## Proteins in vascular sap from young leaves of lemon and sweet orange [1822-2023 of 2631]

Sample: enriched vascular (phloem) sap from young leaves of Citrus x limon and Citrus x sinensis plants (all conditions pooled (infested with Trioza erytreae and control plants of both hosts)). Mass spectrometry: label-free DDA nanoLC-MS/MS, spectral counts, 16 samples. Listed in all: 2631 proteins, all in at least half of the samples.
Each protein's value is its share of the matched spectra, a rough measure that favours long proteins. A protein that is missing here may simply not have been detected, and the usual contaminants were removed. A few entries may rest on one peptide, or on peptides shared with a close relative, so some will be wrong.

Gamma-interferon-inducible lysosomal thiol reductase (CISIN_1g026069mg): 67 ppm, detected in 15 of 16; NAD_binding_2 domain-containing protein (CISIN_1g044797mg): 67 ppm, detected in 12 of 16; Aldo_ket_red domain-containing protein (CISIN_1g042524mg): 67 ppm, detected in 13 of 16; SEP domain-containing protein (CISIN_1g0153361mg): 67 ppm, detected in 12 of 16; Uncharacterized protein (CISIN_1g046960mg): 67 ppm, detected in 9 of 16; 60S ribosomal protein L27 (CISIN_1g032739mg): 66 ppm, detected in 13 of 16; Carboxypeptidase (CISIN_1g0117641mg): 66 ppm, detected in 14 of 16; Vesicle-fusing ATPase (CISIN_1g042771mg): 66 ppm, detected in 10 of 16; SGNH hydrolase-type esterase domain-containing protein (CISIN_1g0251812mg): 65 ppm, detected in 15 of 16; Sod_Fe_N domain-containing protein (CISIN_1g036366mg): 65 ppm; Phosphoenolpyruvate carboxykinase (ATP) (CISIN_1g0064862mg): 65 ppm, detected in 14 of 16; 60S ribosomal protein L36 (CISIN_1g033549mg): 65 ppm, detected in 11 of 16; Formamidase (CISIN_1g027367mg): 65 ppm, detected in 14 of 16; Peroxidase (CISIN_1g018847mg): 65 ppm, detected in 15 of 16; Usp domain-containing protein (CISIN_1g030516mg): 65 ppm, detected in 15 of 16; RCC1-like domain-containing protein (CISIN_1g0386102mg): 65 ppm, detected in 15 of 16; Beta-hexosaminidase (CISIN_1g007722mg): 65 ppm, detected in 13 of 16; S10_plectin domain-containing protein (CISIN_1g029742mg): 65 ppm, detected in 14 of 16; Beta-glucosidase (CISIN_1g038523mg): 65 ppm; SWIM-type domain-containing protein (CISIN_1g003176mg): 65 ppm; RmlD_sub_bind domain-containing protein (CISIN_1g020880mg): 65 ppm, detected in 15 of 16; PITH domain-containing protein (CISIN_1g039218mg): 65 ppm, detected in 15 of 16; Leucine-rich repeat-containing N-terminal plant-type domain-containing protein (CISIN_1g016534mg): 65 ppm, detected in 13 of 16; ENTH domain-containing protein (CISIN_1g044405mg): 65 ppm, detected in 12 of 16; PUB domain-containing protein (CISIN_1g0151221mg): 64 ppm, detected in 12 of 16; RNA helicase (CISIN_1g004850mg): 64 ppm, detected in 13 of 16.
Uncharacterized protein (CISIN_1g032043mg): 64 ppm, detected in 14 of 16; CYTH domain-containing protein (CISIN_1g0291291mg): 64 ppm, detected in 15 of 16; Protein kinase domain-containing protein (CISIN_1g0023461mg): 64 ppm, detected in 13 of 16; Phospho-2-dehydro-3-deoxyheptonate aldolase (CISIN_1g0097282mg): 64 ppm, detected in 9 of 16; WD_REPEATS_REGION domain-containing protein (CISIN_1g038577mg): 64 ppm; Pectate_lyase_3 domain-containing protein (CISIN_1g041981mg): 64 ppm, detected in 10 of 16; UDP-glycosyltransferases domain-containing protein (CISIN_1g0442181mg): 64 ppm, detected in 12 of 16; Sec23/Sec24 trunk domain-containing protein (CISIN_1g0053621mg): 64 ppm, detected in 13 of 16; Alkaline/neutral invertase (CISIN_1g035960mg): 64 ppm, detected in 13 of 16; B30.2/SPRY domain-containing protein (CISIN_1g012451mg): 64 ppm, detected in 12 of 16; Uncharacterized protein (CISIN_1g018537mg): 63 ppm, detected in 14 of 16; Protein kinase domain-containing protein (CISIN_1g002150mg): 63 ppm, detected in 12 of 16; GTP_cyclohydro2 domain-containing protein (CISIN_1g008849mg): 63 ppm, detected in 12 of 16; Uncharacterized protein (CISIN_1g030480mg): 63 ppm, detected in 12 of 16; MEMO1 family protein (CISIN_1g022859mg): 63 ppm, detected in 13 of 16; Protein kinase domain-containing protein (CISIN_1g016322mg): 63 ppm, detected in 12 of 16; Gln-synt_C domain-containing protein (CISIN_1g0031941mg): 63 ppm, detected in 12 of 16; Uncharacterized protein (CISIN_1g0081671mg): 63 ppm, detected in 12 of 16; Uncharacterized protein (CISIN_1g013886mg): 63 ppm, detected in 15 of 16; GST C-terminal domain-containing protein (CISIN_1g0401201mg): 62 ppm, detected in 14 of 16; CPSF_A domain-containing protein (CISIN_1g0005452mg): 62 ppm, detected in 11 of 16; Gnk2-homologous domain-containing protein (CISIN_1g036866mg): 62 ppm, detected in 11 of 16; TAXi_N domain-containing protein (CISIN_1g029782mg): 62 ppm, detected in 10 of 16; Single-stranded DNA-binding protein (CISIN_1g027819mg): 62 ppm; Uncharacterized protein (CISIN_1g037471mg): 62 ppm, detected in 14 of 16; non-specific serine/threonine protein kinase (CISIN_1g010013mg): 62 ppm, detected in 15 of 16.
CTLH domain-containing protein (CISIN_1g0012241mg): 62 ppm, detected in 13 of 16; Large ribosomal subunit protein uL6 alpha-beta domain-containing protein (CISIN_1g029415mg): 62 ppm, detected in 15 of 16; Large ribosomal subunit protein uL4c (CISIN_1g023032mg): 62 ppm; Uncharacterized protein (CISIN_1g007728mg): 62 ppm, detected in 9 of 16; AA_TRNA_LIGASE_II domain-containing protein (CISIN_1g035006mg): 61 ppm, detected in 15 of 16; PITH domain-containing protein (CISIN_1g028742mg): 61 ppm; LEA_2 domain-containing protein (CISIN_1g028399mg): 61 ppm, detected in 14 of 16; INTEIN_C_TER domain-containing protein (CISIN_1g017793mg): 61 ppm, detected in 12 of 16; RmlD-like substrate binding domain-containing protein (CISIN_1g024143mg): 61 ppm; Clathrin light chain (CISIN_1g022330mg): 61 ppm, detected in 10 of 16; Chlorophyll a-b binding protein, chloroplastic (CISIN_1g024654mg): 61 ppm, detected in 13 of 16; Cytochrome c domain-containing protein (CISIN_1g033761mg): 61 ppm; DAO domain-containing protein (CISIN_1g015088mg): 61 ppm, detected in 11 of 16; UBIQUITIN_CONJUGAT_2 domain-containing protein (CISIN_1g031320mg): 61 ppm, detected in 13 of 16; Abhydrolase_3 domain-containing protein (CISIN_1g0204061mg): 61 ppm, detected in 11 of 16; Carboxypeptidase (CISIN_1g029289mg): 61 ppm, detected in 14 of 16; Aldo_ket_red domain-containing protein (CISIN_1g039732mg): 60 ppm, detected in 12 of 16; Eukaryotic translation initiation factor 3 subunit L (CISIN_1g009775mg): 60 ppm, detected in 11 of 16; 4-alpha-glucanotransferase (CISIN_1g0078861mg): 60 ppm, detected in 14 of 16; CBM20 domain-containing protein (CISIN_1g012444mg): 60 ppm, detected in 13 of 16; Deoxyhypusine synthase (CISIN_1g017671mg): 60 ppm, detected in 12 of 16; Condensin complex subunit 1 C-terminal domain-containing protein (CISIN_1g0068982mg): 60 ppm, detected in 12 of 16; Signal recognition particle subunit SRP72 (CISIN_1g005990mg): 60 ppm, detected in 12 of 16; Agmatine deiminase (CISIN_1g0216211mg): 60 ppm, detected in 15 of 16; AA_kinase domain-containing protein (CISIN_1g018330mg): 60 ppm, detected in 12 of 16; Protein kinase domain-containing protein (CISIN_1g000659mg): 60 ppm, detected in 15 of 16.
PFK domain-containing protein (CISIN_1g0094442mg): 60 ppm, detected in 11 of 16; Protein kinase domain-containing protein (CISIN_1g014406mg): 59 ppm, detected in 11 of 16; Isochorismatase domain-containing protein (CISIN_1g0289632mg): 59 ppm, detected in 12 of 16; DUF4057 domain-containing protein (CISIN_1g0219422mg): 59 ppm, detected in 12 of 16; SER_THR_PHOSPHATASE domain-containing protein (CISIN_1g022085mg): 59 ppm, detected in 12 of 16; RRM domain-containing protein (CISIN_1g014513mg): 59 ppm, detected in 10 of 16; WPP domain-containing protein (CISIN_1g009168mg): 59 ppm, detected in 10 of 16; Ubiquitin-like domain-containing protein (CISIN_1g0198171mg): 59 ppm, detected in 12 of 16; PNP_phzG_C domain-containing protein (CISIN_1g0369521mg): 59 ppm, detected in 11 of 16; Uncharacterized protein (CISIN_1g0462971mg): 58 ppm; GDSL esterase/lipase (CISIN_1g045280mg): 58 ppm; Large ribosomal subunit protein uL5c (CISIN_1g024440mg): 58 ppm, detected in 12 of 16; Thioredoxin (CISIN_1g033251mg): 58 ppm, detected in 12 of 16; DUF1794 domain-containing protein (CISIN_1g045829mg): 58 ppm, detected in 12 of 16; PKS_ER domain-containing protein (CISIN_1g021628mg): 57 ppm, detected in 9 of 16; Receptor-like serine/threonine-protein kinase (CISIN_1g003832mg): 57 ppm, detected in 12 of 16; Fe-S cluster assembly factor HCF101, chloroplastic (CISIN_1g009574mg): 57 ppm, detected in 13 of 16; Pyrrolidone-carboxylate peptidase (CISIN_1g024368mg): 57 ppm, detected in 11 of 16; MHD domain-containing protein (CISIN_1g014235mg): 57 ppm, detected in 9 of 16; alpha,alpha-trehalase (CISIN_1g0377721mg): 57 ppm, detected in 12 of 16; Protein kinase domain-containing protein (CISIN_1g002336mg): 57 ppm, detected in 14 of 16; Uncharacterized protein (CISIN_1g014946mg): 57 ppm, detected in 11 of 16; Vegetative cell wall protein gp1-like (CISIN_1g011479mg): 56 ppm, detected in 14 of 16; Epimerase domain-containing protein (CISIN_1g030431mg): 56 ppm, detected in 13 of 16; WD_REPEATS_REGION domain-containing protein (CISIN_1g008050mg): 56 ppm, detected in 12 of 16; CHORD domain-containing protein (CISIN_1g027086mg): 56 ppm, detected in 14 of 16.
Serine/threonine-protein phosphatase (CISIN_1g021907mg): 56 ppm, detected in 9 of 16; WIT1/2 N-terminal helical bundle domain-containing protein (CISIN_1g0006432mg): 56 ppm, detected in 13 of 16; beta-aspartyl-peptidase (CISIN_1g0244721mg): 56 ppm, detected in 14 of 16; Mannan endo-1,4-beta-mannosidase (CISIN_1g032916mg): 56 ppm, detected in 11 of 16; Protein THYLAKOID FORMATION1, chloroplastic (CISIN_1g022333mg): 56 ppm, detected in 13 of 16; Uncharacterized protein (CISIN_1g0081811mg): 56 ppm, detected in 15 of 16; rhamnogalacturonan endolyase (CISIN_1g0069272mg): 56 ppm, detected in 13 of 16; Terpene_synth domain-containing protein (CISIN_1g0434042mg): 56 ppm, detected in 8 of 16; 2-C-methyl-D-erythritol 2,4-cyclodiphosphate synthase (CISIN_1g026508mg): 56 ppm, detected in 12 of 16; Epimerase domain-containing protein (CISIN_1g0264182mg): 56 ppm, detected in 10 of 16; Lipase_GDSL domain-containing protein (CISIN_1g017552mg): 56 ppm, detected in 10 of 16; Eukaryotic translation initiation factor 3 subunit A (CISIN_1g003396mg): 56 ppm, detected in 9 of 16; Bet_v_1 domain-containing protein (CISIN_1g031759mg): 56 ppm, detected in 13 of 16; galactinol--sucrose galactosyltransferase (CISIN_1g003500mg): 56 ppm, detected in 10 of 16; Uncharacterized protein (CISIN_1g0095352mg): 56 ppm, detected in 10 of 16; DNA-directed RNA polymerase subunit beta (CISIN_1g000996mg): 56 ppm, detected in 11 of 16; Peroxidase (CISIN_1g021592mg): 56 ppm, detected in 10 of 16; eIF2B_5 domain-containing protein (CISIN_1g024241mg): 56 ppm, detected in 12 of 16; DEK_C domain-containing protein (CISIN_1g045441mg): 56 ppm, detected in 15 of 16; Neprosin PEP catalytic domain-containing protein (CISIN_1g014356mg): 55 ppm, detected in 13 of 16; Phospho-2-dehydro-3-deoxyheptonate aldolase (CISIN_1g036421mg): 55 ppm, detected in 12 of 16; Peptide N-acetyl-beta-D-glucosaminyl asparaginase amidase A N-terminal domain-containing protein (CISIN_1g007132mg): 55 ppm, detected in 11 of 16; glutathione transferase (CISIN_1g027498mg): 55 ppm, detected in 12 of 16; NTP_transf_3 domain-containing protein (CISIN_1g0128172mg): 55 ppm, detected in 11 of 16; Glycylpeptide N-tetradecanoyltransferase (CISIN_1g046799mg): 55 ppm, detected in 13 of 16; ribose-phosphate diphosphokinase (CISIN_1g015926mg): 55 ppm, detected in 12 of 16.
Peptidase M16 middle/third domain-containing protein (CISIN_1g0017301mg): 55 ppm, detected in 13 of 16; Uncharacterized protein (CISIN_1g010864mg): 55 ppm, detected in 11 of 16; THO1-MOS11 C-terminal domain-containing protein (CISIN_1g0282852mg): 55 ppm, detected in 10 of 16; MPN domain-containing protein (CISIN_1g042625mg): 55 ppm, detected in 10 of 16; Kinesin-like protein (CISIN_1g0010072mg): 55 ppm, detected in 11 of 16; Methyltransf_11 domain-containing protein (CISIN_1g026558mg): 54 ppm, detected in 11 of 16; glucan endo-1,3-beta-D-glucosidase (CISIN_1g038030mg): 54 ppm, detected in 10 of 16; 6-phosphogluconate dehydrogenase NADP-binding domain-containing protein (CISIN_1g044696mg): 54 ppm, detected in 8 of 16; Uncharacterized protein (CISIN_1g0437042mg): 54 ppm, detected in 11 of 16; aspartyl aminopeptidase (CISIN_1g009941mg): 53 ppm, detected in 13 of 16; TauD domain-containing protein (CISIN_1g019661mg): 53 ppm; Agenet domain-containing protein (CISIN_1g002548mg): 53 ppm, detected in 10 of 16; UBIQUITIN_CONJUGAT_2 domain-containing protein (CISIN_1g030794mg): 53 ppm, detected in 11 of 16; WD_REPEATS_REGION domain-containing protein (CISIN_1g048012mg): 53 ppm, detected in 12 of 16; Chalcone-flavonone isomerase family protein (CISIN_1g023649mg): 53 ppm, detected in 14 of 16; RING-type domain-containing protein (CISIN_1g042398mg): 53 ppm, detected in 15 of 16; Pectate lyase superfamily protein domain-containing protein (CISIN_1g038762mg): 53 ppm, detected in 14 of 16; Ribosom_S30AE_C domain-containing protein (CISIN_1g020905mg): 53 ppm, detected in 12 of 16; Phosphoglycolate phosphatase (CISIN_1g022007mg): 53 ppm, detected in 14 of 16; phosphoribosylformylglycinamidine cyclo-ligase (CISIN_1g046037mg): 53 ppm, detected in 11 of 16; EFP_N domain-containing protein (CISIN_1g0270582mg): 52 ppm, detected in 15 of 16; 50S ribosomal protein L21, chloroplastic (CISIN_1g027519mg): 52 ppm, detected in 15 of 16; Thioredoxin (CISIN_1g032978mg): 52 ppm, detected in 13 of 16; Cupin type-2 domain-containing protein (CISIN_1g022278mg): 52 ppm, detected in 13 of 16; Trafficking protein particle complex subunit 11 domain-containing protein (CISIN_1g000868mg): 52 ppm, detected in 9 of 16; Small ribosomal subunit protein cS22 (CISIN_1g025070mg): 52 ppm, detected in 12 of 16.
Transket_pyr domain-containing protein (CISIN_1g017410mg): 52 ppm, detected in 11 of 16; Glycine--tRNA ligase (CISIN_1g0449531mg): 52 ppm, detected in 15 of 16; Uncharacterized protein (CISIN_1g0017202mg): 52 ppm, detected in 12 of 16; Catalase (CISIN_1g042356mg): 52 ppm, detected in 10 of 16; H15 domain-containing protein (CISIN_1g028369mg): 52 ppm, detected in 12 of 16; EF-hand domain-containing protein (CISIN_1g032081mg): 52 ppm, detected in 14 of 16; Peptidase_M16_C domain-containing protein (CISIN_1g045879mg): 52 ppm, detected in 14 of 16; Importin N-terminal domain-containing protein (CISIN_1g039062mg): 52 ppm, detected in 11 of 16; AAA domain-containing protein (CISIN_1g039866mg): 52 ppm, detected in 11 of 16; 60S ribosomal protein L34 (CISIN_1g0334122mg): 52 ppm, detected in 14 of 16; Aspartate aminotransferase (CISIN_1g0188201mg): 52 ppm, detected in 12 of 16; Endoglucanase (CISIN_1g009846mg): 52 ppm, detected in 13 of 16; Protein kinase domain-containing protein (CISIN_1g010859mg): 52 ppm, detected in 12 of 16; RRM domain-containing protein (CISIN_1g018875mg): 52 ppm, detected in 11 of 16; GPAT_N domain-containing protein (CISIN_1g036021mg): 52 ppm, detected in 14 of 16; Uncharacterized protein (CISIN_1g001815mg): 52 ppm, detected in 12 of 16; Biotin carboxyl carrier protein of acetyl-CoA carboxylase (CISIN_1g023188mg): 52 ppm, detected in 14 of 16; PAP_fibrillin domain-containing protein (CISIN_1g016935mg): 52 ppm, detected in 12 of 16; Mitogen-activated protein kinase (CISIN_1g0426812mg): 51 ppm, detected in 10 of 16; Probable cytosolic iron-sulfur protein assembly protein CIAO1 homolog (CISIN_1g018675mg): 51 ppm, detected in 13 of 16; Rubis-subs-bind domain-containing protein (CISIN_1g008853mg): 51 ppm, detected in 13 of 16; GRAM domain-containing protein (CISIN_1g028854mg): 51 ppm, detected in 13 of 16; Eukaryotic translation initiation factor 3 subunit E (CISIN_1g013640mg): 51 ppm, detected in 10 of 16; C2 NT-type domain-containing protein (CISIN_1g046861mg): 51 ppm, detected in 12 of 16; Geranylgeranyl pyrophosphate synthase (CISIN_1g024239mg): 51 ppm, detected in 10 of 16; PB1 domain-containing protein (CISIN_1g004055mg): 51 ppm, detected in 11 of 16.
Lipase_GDSL domain-containing protein (CISIN_1g0171852mg): 51 ppm, detected in 9 of 16; Usp domain-containing protein (CISIN_1g030208mg): 50 ppm, detected in 10 of 16; Uncharacterized protein (CISIN_1g028251mg): 50 ppm, detected in 10 of 16; Peptidase_S9 domain-containing protein (CISIN_1g0038781mg): 49 ppm, detected in 12 of 16; Aldose 1-epimerase (CISIN_1g0479221mg): 49 ppm, detected in 14 of 16; Fructose-bisphosphate aldolase (CISIN_1g016748mg): 49 ppm, detected in 11 of 16; Aldo_ket_red domain-containing protein (CISIN_1g021241mg): 49 ppm, detected in 8 of 16; Barwin domain-containing protein (CISIN_1g032389mg): 49 ppm, detected in 11 of 16; Serine/threonine-protein phosphatase (CISIN_1g021077mg): 49 ppm; Glutamine amidotransferase type-2 domain-containing protein (CISIN_1g037758mg): 49 ppm; PA domain-containing protein (CISIN_1g0100101mg): 49 ppm, detected in 13 of 16; Dirigent protein (CISIN_1g047858mg): 49 ppm, detected in 10 of 16; Coatomer subunit epsilon (CISIN_1g022777mg): 49 ppm, detected in 11 of 16; Terpene synthase N-terminal domain-containing protein (CISIN_1g021595mg): 49 ppm, detected in 8 of 16; Peptidase M20 dimerisation domain-containing protein (CISIN_1g0484611mg): 49 ppm; Ferredoxin (CISIN_1g032269mg): 49 ppm; C3H1-type domain-containing protein (CISIN_1g007415mg): 48 ppm, detected in 12 of 16; DUF1681 domain-containing protein (CISIN_1g047538mg): 48 ppm, detected in 13 of 16; FGGY carbohydrate kinase domain-containing protein (CISIN_1g006707mg): 48 ppm, detected in 12 of 16; Uncharacterized protein (CISIN_1g012690mg): 48 ppm, detected in 10 of 16.